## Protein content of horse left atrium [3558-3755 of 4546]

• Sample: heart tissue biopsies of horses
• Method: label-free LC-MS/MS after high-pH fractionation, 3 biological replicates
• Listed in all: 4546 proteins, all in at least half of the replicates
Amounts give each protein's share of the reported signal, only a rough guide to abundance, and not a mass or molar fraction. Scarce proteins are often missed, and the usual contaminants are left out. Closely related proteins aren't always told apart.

| Gene | Description | Abundance (ppm) | Found in |
| --- | --- | --- | --- |
| KALRN | kalirin, RhoGEF kinase | 4.9 | 3/3 |
| MTA1 | metastasis associated 1 | 4.9 | 3/3 |
| PTPN6 | protein tyrosine phosphatase, non-receptor type 6 | 4.9 | 3/3 |
| LARP4B | La ribonucleoprotein domain family, member 4B | 4.9 | 3/3 |
| MARK1 | MAP/microtubule affinity-regulating kinase 1 | 4.8 | 3/3 |
| WDR45B | WD repeat domain 45B | 4.8 | 3/3 |
| WIPI2 | WD repeat domain, phosphoinositide interacting 2 | 4.8 | 3/3 |
| PTBP3 | polypyrimidine tract binding protein 3 | 4.8 | 3/3 |
| TUBGCP2 | tubulin, gamma complex associated protein 2 | 4.8 | 3/3 |
| OLFML3 | olfactomedin-like 3 | 4.8 | 3/3 |
| DIS3L2 | DIS3 like 3-5 exoribonuclease 2 | 4.8 | 3/3 |
| RUSC1 | farnesyl diphosphate synthase | 4.8 | 3/3 |
| PPM1K | protein phosphatase, Mg2+/Mn2+ dependent, 1K | 4.8 | 3/3 |
| ANO6 | anoctamin 6 | 4.8 | 3/3 |
| CIAO1 | cytosolic iron-sulfur assembly component 1 | 4.8 | 3/3 |
| UBE2B | ubiquitin-conjugating enzyme E2B | 4.8 | 3/3 |
| SRSF4 | serine/arginine-rich splicing factor 4 | 4.8 | 2/3 |
| MOSPD2 | motile sperm domain containing 2 | 4.8 | 3/3 |
| DAPK3 | death-associated protein kinase 3 | 4.8 | 3/3 |
| OMA1 | OMA1 zinc metallopeptidase | 4.8 | 3/3 |
| P4HA1 | prolyl 4-hydroxylase, alpha polypeptide I | 4.8 | 3/3 |
| ENY2 | enhancer of yellow 2 homolog (Drosophila) | 4.7 | 3/3 |
| POLG | polymerase (DNA directed), gamma | 4.7 | 2/3 |
| BCAS2 | breast carcinoma amplified sequence 2 | 4.7 | 3/3 |
| SAMD4A | sterile alpha motif domain containing 4A | 4.7 | 3/3 |
| IMPACT | impact RWD domain protein | 4.7 | 3/3 |
| ZZEF1 | zinc finger, ZZ-type with EF-hand domain 1 | 4.7 | 3/3 |
| GLYR1 | glyoxylate reductase 1 homolog (Arabidopsis) | 4.7 | 3/3 |
| PC | Pyruvate carboxylase | 4.7 | 2/3 |
| ATXN10 | ataxin 10 | 4.7 | 3/3 |
| COL3A1 | collagen, type III, alpha 1 | 4.7 | 2/3 |
| NSUN2 | NOP2/Sun RNA methyltransferase family, member 2 | 4.7 | 3/3 |
| CHCHD4 | coiled-coil-helix-coiled-coil-helix domain containing 4 | 4.7 | 2/3 |
| IGSF3 | immunoglobulin superfamily, member 3 | 4.7 | 3/3 |
| C11orf58 | chromosome 11 open reading frame 58 | 4.7 | 3/3 |
| GNPAT | glyceronephosphate O-acyltransferase | 4.7 | 3/3 |
| SDHC | Uncharacterized protein | 4.7 | 3/3 |
| DNAJB2 | DnaJ (Hsp40) homolog, subfamily B, member 2 | 4.7 | 3/3 |
| TXNDC15 | thioredoxin domain containing 15 | 4.6 | 3/3 |
| RINT1 | RAD50 interactor 1 | 4.6 | 3/3 |
| DDX46 | DEAD (Asp-Glu-Ala-Asp) box polypeptide 46 | 4.6 | 3/3 |
| NUP153 | nucleoporin 153kDa | 4.6 | 3/3 |
| STX5 | syntaxin 5 | 4.6 | 3/3 |
| MOCS1 | molybdenum cofactor synthesis 1 | 4.6 | 3/3 |
| CRABP1 | cellular retinoic acid binding protein 1 | 4.6 | 2/3 |
| SEH1L | SEH1-like (S. cerevisiae) | 4.6 | 3/3 |
| TRIP12 | thyroid hormone receptor interactor 12 | 4.6 | 3/3 |
| MGP | matrix Gla protein | 4.6 | 3/3 |
| DHX9 | Uncharacterized protein | 4.6 | 3/3 |
| PNPLA6 | patatin-like phospholipase domain containing 6 | 4.6 | 3/3 |
| GATD1 | Parkinson disease 7 domain containing 1 | 4.6 | 3/3 |
| FKBP9 | FK506 binding protein 9, 63 kDa | 4.6 | 3/3 |
| PPIC | peptidylprolyl isomerase C (cyclophilin C) | 4.6 | 2/3 |
| SHOC2 | soc-2 suppressor of clear homolog (C. elegans) | 4.6 | 3/3 |
| LARP7 | La ribonucleoprotein domain family, member 7 | 4.6 | 3/3 |
| SDC2 | syndecan 2 | 4.6 | 2/3 |
| ENSECAG00000022459 | UPF0235 protein C15orf40-like protein | 4.5 | 2/3 |
| SEPHS2 | Equus caballus selenophosphate synthetase 2 (SEPHS2), mRNA. | 4.5 | 3/3 |
| HTATSF1 | HIV-1 Tat specific factor 1 | 4.5 | 3/3 |
| PTPRM | protein tyrosine phosphatase, receptor type, M | 4.5 | 3/3 |
| MAST4 | microtubule associated serine/threonine kinase family member 4 | 4.5 | 3/3 |
| ARMC6 | armadillo repeat containing 6 | 4.5 | 3/3 |
| ZFAND2B | zinc finger, AN1-type domain 2B | 4.5 | 3/3 |
| MRM3 | RNA methyltransferase like 1 | 4.5 | 3/3 |
| RPAP1 | RNA polymerase II associated protein 1 | 4.5 | 3/3 |
| PHYKPL | 5-phosphohydroxy-L-lysine phospho-lyase | 4.5 | 3/3 |
| MCC | mutated in colorectal cancers | 4.5 | 3/3 |
| MRS2 | MRS2 magnesium transporter | 4.5 | 3/3 |
| TRAPPC2L | trafficking protein particle complex 2-like | 4.5 | 2/3 |
| MRPS18C | mitochondrial ribosomal protein S18C | 4.5 | 2/3 |
| N6AMT1 | N-6 adenine-specific DNA methyltransferase 1 (putative) | 4.5 | 2/3 |
| GBA3 | glucosidase, beta, acid 3 (gene/pseudogene) | 4.5 | 3/3 |
| PDIA5 | protein disulfide isomerase family A, member 5 | 4.5 | 3/3 |
| DPH5 | diphthamide biosynthesis 5 | 4.5 | 3/3 |
| YTHDF1 | YTH domain family, member 1 | 4.5 | 3/3 |
| PPFIBP2 | PTPRF interacting protein, binding protein 2 (liprin beta 2) | 4.5 | 3/3 |
| C12orf45 | chromosome 12 open reading frame 45 | 4.4 | 3/3 |
| CRYZL1 | crystallin, zeta (quinone reductase)-like 1 | 4.4 | 3/3 |
| ENSECAG00000004993 | Uncharacterized protein | 4.4 | 3/3 |
| R3HDM2 | Uncharacterized protein | 4.4 | 3/3 |
| PTPN1 | protein tyrosine phosphatase, non-receptor type 1 | 4.4 | 3/3 |
| CRELD1 | cysteine-rich with EGF-like domains 1 | 4.4 | 3/3 |
| RPS6KA5 | ribosomal protein S6 kinase, 90kDa, polypeptide 5 | 4.4 | 3/3 |
| ATP2C1 | ATPase, Ca++ transporting, type 2C, member 1 | 4.4 | 3/3 |
| SORBS3 | sorbin and SH3 domain containing 3 | 4.4 | 2/3 |
| EIF2B5 | eukaryotic translation initiation factor 2B, subunit 5 epsilon, 82kDa | 4.4 | 3/3 |
| BCCIP | BRCA2 and CDKN1A interacting protein | 4.4 | 3/3 |
| ADCY9 | adenylate cyclase 9 | 4.4 | 3/3 |
| PPP1R21 | protein phosphatase 1, regulatory subunit 21 | 4.4 | 3/3 |
| COA5 | cytochrome c oxidase assembly factor 5 | 4.4 | 3/3 |
| RPTOR | regulatory associated protein of MTOR, complex 1 | 4.3 | 3/3 |
| RAB3GAP2 | RAB3 GTPase activating protein subunit 2 (non-catalytic) | 4.3 | 3/3 |
| CFP | complement factor properdin | 4.3 | 2/3 |
| AMPH | amphiphysin | 4.3 | 3/3 |
| SUN1 | Sad1 and UNC84 domain containing 1 | 4.3 | 3/3 |
| SPECC1 | sperm antigen with calponin homology and coiled-coil domains 1 | 4.3 | 3/3 |
| CFHR5 | Uncharacterized protein | 4.3 | 2/3 |
| NUDT13 | nudix (nucleoside diphosphate linked moiety X)-type motif 13 | 4.3 | 2/3 |
| SERAC1 | serine active site containing 1 | 4.3 | 3/3 |
| ATG16L1 | autophagy related 16-like 1 (S. cerevisiae) | 4.3 | 3/3 |
| STX8 | syntaxin 8 | 4.3 | 3/3 |
| STRN4 | striatin, calmodulin binding protein 4 | 4.3 | 3/3 |
| TBC1D13 | TBC1 domain family, member 13 | 4.3 | 3/3 |
| B3GAT3 | beta-1,3-glucuronyltransferase 3 | 4.3 | 3/3 |
| TM9SF3 | transmembrane 9 superfamily member 3 | 4.3 | 3/3 |
| TAOK2 | TAO kinase 2 | 4.3 | 3/3 |
| C2orf69 | chromosome 2 open reading frame 69 | 4.3 | 3/3 |
| MRPL35 | mitochondrial ribosomal protein L35 | 4.3 | 3/3 |
| GALK2 | galactokinase 2 | 4.2 | 3/3 |
| CAPN7 | calpain 7 | 4.2 | 3/3 |
| NXN | nucleoredoxin | 4.2 | 2/3 |
| NUP35 | Nucleoporin NUP53 | 4.2 | 3/3 |
| WIPF1 | WAS/WASL interacting protein family, member 1 | 4.2 | 2/3 |
| ENSECAG00000016754 | Uncharacterized protein | 4.2 | 3/3 |
| ENSECAG00000003914 | Uncharacterized protein | 4.2 | 2/3 |
| NR3C1 | Equus caballus nuclear receptor subfamily 3, group C, member 1 (glucocorticoid receptor) (NR3C1), mRNA. | 4.2 | 3/3 |
| B3GLCT | beta 1,3-galactosyltransferase-like | 4.2 | 3/3 |
| LPCAT1 | lysophosphatidylcholine acyltransferase 1 | 4.2 | 3/3 |
| WDR73 | WD repeat domain 73 | 4.2 | 2/3 |
| ABI3 | ABI family, member 3 | 4.2 | 3/3 |
| KCTD10 | potassium channel tetramerization domain containing 10 | 4.2 | 3/3 |
| DHX30 | DEAH (Asp-Glu-Ala-His) box helicase 30 | 4.2 | 3/3 |
| SMPDL3B | sphingomyelin phosphodiesterase, acid-like 3B | 4.2 | 3/3 |
| RAE1 | ribonucleic acid export 1 | 4.2 | 3/3 |
| ACSL3 | acyl-CoA synthetase long-chain family member 3 | 4.2 | 3/3 |
| GPAT3 | 1-acylglycerol-3-phosphate O-acyltransferase 9 | 4.2 | 3/3 |
| HAGHL | hydroxyacylglutathione hydrolase-like | 4.2 | 3/3 |
| SLC4A3 | solute carrier family 4 (anion exchanger), member 3 | 4.1 | 3/3 |
| ATG5 | autophagy related 5 | 4.1 | 3/3 |
| ATP7A | Uncharacterized protein | 4.1 | 3/3 |
| ARSA | arylsulfatase A | 4.1 | 3/3 |
| ACTR3B | Uncharacterized protein | 4.1 | 3/3 |
| SRPK3 | SRSF protein kinase 3 | 4.1 | 3/3 |
| UBE2R2 | ubiquitin-conjugating enzyme E2R 2 | 4.1 | 2/3 |
| SCAMP2 | secretory carrier membrane protein 2 | 4.1 | 3/3 |
| DLGAP4 | discs, large (Drosophila) homolog-associated protein 4 | 4.1 | 2/3 |
| FBP2 | fructose-1,6-bisphosphatase 2 | 4.1 | 3/3 |
| CLPTM1 | cleft lip and palate associated transmembrane protein 1 | 4.1 | 3/3 |
| DGKA | diacylglycerol kinase, alpha 80kDa | 4 | 3/3 |
| EIF3M | eukaryotic translation initiation factor 3, subunit M | 4 | 3/3 |
| MICU1 | mitochondrial calcium uptake 1 | 4 | 3/3 |
| KLKB1 | kallikrein B, plasma (Fletcher factor) 1 | 4 | 2/3 |
| WASHC5 |  | 4 | 3/3 |
| DYNLL1 | dynein, light chain, LC8-type 1 | 4 | 2/3 |
| HNRNPLL | heterogeneous nuclear ribonucleoprotein L-like | 4 | 3/3 |
| CTSF | cathepsin F | 4 | 3/3 |
| DIAPH2 | diaphanous-related formin 2 | 4 | 2/3 |
| CADM3 | cell adhesion molecule 3 | 4 | 3/3 |
| ENSECAG00000011687 | Uncharacterized protein | 4 | 3/3 |
| GPAT4 | 1-acylglycerol-3-phosphate O-acyltransferase 6 | 4 | 3/3 |
| ACOT7 | acyl-CoA thioesterase 7 | 4 | 2/3 |
| ENSECAG00000010563 | biogenesis of lysosomal organelles complex-1, subunit 5, muted | 4 | 3/3 |
| RWDD4 | RWD domain containing 4 | 4 | 3/3 |
| SIPA1 | signal-induced proliferation-associated 1 | 4 | 3/3 |
| BORCS6 | chromosome 17 open reading frame 59 | 4 | 3/3 |
| ICA1 | islet cell autoantigen 1, 69kDa | 4 | 3/3 |
| TTC7B | tetratricopeptide repeat domain 7B | 4 | 3/3 |
| CWF19L1 | CWF19-like 1, cell cycle control (S. pombe) | 4 | 3/3 |
| CBL | Cbl proto-oncogene, E3 ubiquitin protein ligase | 3.9 | 3/3 |
| ITSN2 | intersectin 2 | 3.9 | 3/3 |
| TOMM7 | translocase of outer mitochondrial membrane 7 homolog (yeast) | 3.9 | 3/3 |
| SNAP29 | synaptosomal-associated protein, 29kDa | 3.9 | 3/3 |
| PNN | pinin, desmosome associated protein | 3.9 | 3/3 |
| JAM3 | junctional adhesion molecule 3 | 3.9 | 3/3 |
| PIGK | GPI-anchor transamidase-like protein | 3.9 | 3/3 |
| USP24 | ubiquitin specific peptidase 24 | 3.9 | 3/3 |
| EVL | Enah/Vasp-like | 3.9 | 3/3 |
| STX17 | syntaxin 17 | 3.9 | 3/3 |
| ESF1 | ESF1, nucleolar pre-rRNA processing protein, homolog (S. cerevisiae) | 3.9 | 2/3 |
| NUDT8 | nudix (nucleoside diphosphate linked moiety X)-type motif 8 | 3.9 | 2/3 |
| RNF181 | ring finger protein 181 | 3.9 | 3/3 |
| TMEM126B | transmembrane protein 126B | 3.9 | 3/3 |
| HABP2 | hyaluronan binding protein 2 | 3.8 | 3/3 |
| ITCH | itchy E3 ubiquitin protein ligase | 3.8 | 3/3 |
| ABCB6 | ATP-binding cassette, sub-family B (MDR/TAP), member 6 | 3.8 | 3/3 |
| CRADD | CASP2 and RIPK1 domain containing adaptor with death domain | 3.8 | 2/3 |
| C2CD2 | C2 calcium-dependent domain containing 2 | 3.8 | 3/3 |
| ENSECAG00000013689 | Uncharacterized protein | 3.8 | 2/3 |
| HIKESHI | chromosome 11 open reading frame 73 | 3.8 | 3/3 |
| SMC1A | structural maintenance of chromosomes 1A | 3.8 | 3/3 |
| GPRC5B | G protein-coupled receptor, class C, group 5, member B | 3.8 | 3/3 |
| SEC24D | SEC24 family member D | 3.8 | 2/3 |
| COMMD7 | COMM domain containing 7 | 3.8 | 3/3 |
| PIK3R4 | Uncharacterized protein | 3.8 | 3/3 |
| SMTNL2 | smoothelin-like 2 | 3.8 | 3/3 |
| TIMM23 | Uncharacterized protein | 3.8 | 2/3 |
| GTF2I | general transcription factor IIi | 3.7 | 3/3 |
| POLR2E | polymerase (RNA) II (DNA directed) polypeptide E, 25kDa | 3.7 | 3/3 |
| ENSECAG00000006668 | Uncharacterized protein | 3.7 | 3/3 |
| PCOLCE | procollagen C-endopeptidase enhancer | 3.7 | 3/3 |
| PSME3 | Uncharacterized protein | 3.7 | 2/3 |
| GOLPH3 | golgi phosphoprotein 3 (coat-protein) | 3.7 | 3/3 |
| MRPL34 | mitochondrial ribosomal protein L34 | 3.7 | 2/3 |
| NCK2 | NCK adaptor protein 2 | 3.7 | 3/3 |
| ENSECAG00000008878 | Uncharacterized protein | 3.7 | 3/3 |
| COX19 | cytochrome c oxidase assembly homolog 19 (S. cerevisiae) | 3.7 | 3/3 |
| POLR2H | polymerase (RNA) II (DNA directed) polypeptide H | 3.7 | 3/3 |
| PARL | presenilin associated, rhomboid-like | 3.7 | 3/3 |